Caenorhabditis elegans Tyrosine-protein phosphatase non-receptor type ptp-2 (ptp-2) [G5EC24]

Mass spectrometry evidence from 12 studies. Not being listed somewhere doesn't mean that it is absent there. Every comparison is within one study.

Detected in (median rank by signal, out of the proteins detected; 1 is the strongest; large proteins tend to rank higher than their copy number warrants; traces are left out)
- whole animal	rank 2200 of 5000 (3 studies, 2100 to 2800)
- L4 larva	rank 2800 of 6000 (1 study)
- whole organism	rank 2800 of 5100 (3 studies, 1900 to 3000)
- young adult	rank 3100 of 4900 (1 study)
- whole body	rank 3200 of 5300 (4 studies, 2000 to 4000)

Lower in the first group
- added Sip1 vs no added chaperone — soluble fraction of lysate from non-synchronized hsp-17 deletion Caenorhabditis elegans heated at 37 °C — 1.6-fold (n=4)